**Long-chain-fatty-acid--CoA ligase 1 (Acsl1) in Rattus norvegicus**

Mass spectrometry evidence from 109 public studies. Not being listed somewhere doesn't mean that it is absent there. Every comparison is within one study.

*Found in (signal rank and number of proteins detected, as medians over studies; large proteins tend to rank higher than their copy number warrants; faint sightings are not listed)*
- left ventricle	#40 of 5400 (1 study)
- primary hepatocytes	#26 of 2200 (1 study)
- right atrium	#52 of 5700 (1 study)
- heart ventricle	#32 of 2100 (1 study)
- liver	#42 of 3000 (14 studies, middle half 34 to 58)
- left atrium	#62 of 5600 (1 study)
- right ventricle	#58 of 3200 (2 studies, 37 to 79)
- liver microtissues	#37 of 880 (1 study)
- heart left ventricle	#90 of 3000 (6 studies, 31 to 160)
- heart	#97 of 2100 (14 studies, middle half 60 to 130)
- cardiomyocyte-neuron co-culture	#160 of 2500 (1 study)
- cardiomyocytes	#200 of 3500 (4 studies, 160 to 690)
- prostate	#230 of 3900 (1 study)
- plantaris muscle	#140 of 1100 (1 study)
- skeletal muscle	#210 of 2600 (2 studies, 140 to 280)
- atrial cardiomyocytes	#300 of 4400 (1 study)
- muscle	#180 of 1400 (1 study)
- RCS cells	#290 of 3400 (1 study)
- biotube graft	#210 of 1600 (1 study)
- kidney tubules	#460 of 5900 (1 study)
- R28 cells	#390 of 4200 (1 study)
- gastrocnemius muscle	#120 of 400 (1 study)
- neurointermediate lobe of pituitary	#570 of 7400 (2 studies, 520 to 620)
- blood	#250 of 1400 (1 study)
- INS-1E cells	#580 of 6300 (2 studies, 250 to 900)
- INS-1 832/13 cells	#430 of 3200 (1 study)
- glomerulus	#720 of 6200 (1 study)
- kidney	#590 of 4000 (6 studies, 480 to 830)
- lateral septum	#660 of 3800 (1 study)
- NR8383 macrophages	#390 of 1300 (1 study)
- INS-1 cells	#860 of 5000 (1 study)
- cochlea	#570 of 2000 (1 study)
- C6 cells	#470 of 1300 (1 study)
- tibialis anterior muscle	#360 of 640 (1 study)
- medial amygdala	#950 of 4500 (1 study)
- medial prefrontal cortex	#1000 of 4500 (1 study)
- submandibular gland	#1100 of 4700 (1 study)
- lung	#1200 of 5100 (3 studies, 1200 to 2000)
- colon	#760 of 1800 (1 study)
- cortical neurons	#1300 of 4700 (1 study)
- hippocampus	#1300 of 4600 (8 studies, middle half 900 to 2100)
- frontal cortex	#1500 of 5800 (2 studies, 960 to 2100)
- NR8383 cells	#1200 of 3700 (2 studies, 390 to 2100)
- thymus	#1300 of 3800 (1 study)
- spermatids	#1400 of 4200 (1 study)
- spermatocytes	#1400 of 4300 (1 study)
- brain	#1300 of 3300 (7 studies, 840 to 2400)
- spinal cord	#1700 of 5500 (4 studies, 1200 to 2400)
- cultured neuronal cells	#1800 of 6300 (1 study)
- nucleus accumbens	#1700 of 5900 (2 studies, 840 to 2600)
- cerebellar white matter	#1600 of 4900 (1 study)
- Sertoli cells	#1600 of 4400 (1 study)
- spleen	#1300 of 2600 (1 study)
- ovary	#1300 of 2400 (1 study)
- neocortex	#1500 of 3300 (1 study)
- trigeminal ganglion	#1800 of 4800 (1 study)
- cardiac fibroblasts	#1400 of 2800 (1 study)
- spinal dorsal horn	#1200 of 1700 (1 study)
- PC12 cells	#1700 of 3600 (1 study)
- primitive heart tube	#2400 of 7100 (1 study)
- cerebellum molecular layer	#2100 of 5100 (1 study)
- testis	#1800 of 3000 (4 studies, 470 to 2600)
- bone marrow mesenchymal stromal cells	#2800 of 7300 (1 study)
- oligodendrocyte precursor cells	#2100 of 3400 (1 study)
- heart primordium	#3800 of 7200 (1 study)

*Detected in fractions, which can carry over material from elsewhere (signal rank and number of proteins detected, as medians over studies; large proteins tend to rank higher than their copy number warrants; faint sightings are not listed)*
- heart, mitochondria	#13 of 790 (1 study)
- right ventricle, mitochondria	#25 of 2500 (1 study)
- liver, microsomes	#72 of 5400 (1 study)
- L6 myoblasts, membranes	#300 of 6200 (1 study)
- INS-1E cells, membranes	#440 of 9300 (1 study)
- kidney, mitochondria	#180 of 810 (1 study)
- frontal cortex, synaptosomes	#590 of 6700 (1 study)
- cultured neurons, membranes	#490 of 2300 (1 study)
- brain, synaptic vesicles	#580 of 3200 (1 study)
- INS-1E cells, nucleus	#2000 of 9300 (1 study)

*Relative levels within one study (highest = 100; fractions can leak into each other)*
- right ventricle 100, left ventricle 97, right atrium 47, left atrium 45
- liver 100, heart 83, skeletal muscle 41, kidney 8, down to spleen 1
- skeletal muscle 100, kidney 34, lung 7, testis 6
- liver 100, kidney 19, brain 4, testis 4
- microvascular fragment spheroids 100, angiotumoroids 37, tumor cell spheroids 27
- fractions of INS-1E cells: membranes 100, whole 44, nucleus 18, cytoplasm 4

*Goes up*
- 3 days of differentiation vs undifferentiated myoblasts — membrane-enriched fraction of rat L6 myoblast cell line differentiated into myotubes — 1.3-fold (n=3)

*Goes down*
- angiotumoroid (tumor cells plus microvascular fragments) vs microvascular fragment spheroid — angiotumoroids of primary rat breast tumor cells co-cultured with adipose-derived microvascular fragments in low-attachment culture vs spheroids of rat adipose-derived microvascular fragments grown in low-attachment culture — 2.6-fold (n=4)
- myocardial infarction vs sham operation, 15 days after operation — heart tissue of rats — 1.7-fold (n=3)
- 15 days vs day of myocardial infarction, untreated — heart tissue of rats — 1.7-fold (n=3)
- Tbx18 transduction vs GFP transduction — neonatal rat ventricular myocytes in culture — 1.7-fold (n=5)

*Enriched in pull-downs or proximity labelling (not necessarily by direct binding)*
- biotinylated (+H2O2) vs non-activated (-H2O2) Cavβ2b-APEX2 pull-down — streptavidin pull-downs from adult rat cardiomyocytes expressing Cavβ2b-V5-APEX2, treated with biotin-phenol — 7.2-fold (n=3)

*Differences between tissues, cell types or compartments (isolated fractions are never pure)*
- brain vs liver — Rattus norvegicus — 21-fold lower (n=3)
- cardiac fibroblasts vs cardiomyocytes — Rattus norvegicus — 13-fold lower (n=3)
- defect callus with scaffold vs contralateral bone, diabetic rats, 21 days — femoral bone tissue of rats — 1.5-fold lower (n=4)
- cytoplasm vs total lysate — Rattus norvegicus INS-1E cells — 14-fold lower (n=3)
- membrane fraction vs total lysate — Rattus norvegicus INS-1E cells — 1.8-fold higher (n=3)
- nucleus vs total lysate — Rattus norvegicus INS-1E cells — 2.6-fold lower (n=3)
- kidney vs lung — Rattus norvegicus — 5.2-fold higher (n=8, technical repeats)
- kidney vs liver — Rattus norvegicus — 5.6-fold lower (n=3)
- tubules vs glomeruli, after ex vivo perifusion — Rattus norvegicus — 2.2-fold higher (n=3)
- left atrium vs left ventricle — heart tissue of rats — 2.2-fold lower (n=3)
- liver vs brain — Rattus norvegicus — 42-fold higher (n=8, technical repeats)
- lung vs kidney — Rattus norvegicus — 4.8-fold lower (n=4)
- skeletal muscle vs liver, both fresh frozen — Rattus norvegicus — 2.3-fold lower (n=4)
- right atrium vs right ventricle — heart tissue of rats — 2.1-fold lower (n=3)
- leg muscle vs kidney — Rattus norvegicus — 3.2-fold higher (n=4)
- testis vs liver, both fresh frozen — Rattus norvegicus — 56-fold lower (n=4)
- testis vs kidney — Rattus norvegicus — 5.9-fold lower (n=4)
- testis vs liver — Rattus norvegicus — 20-fold lower (n=3)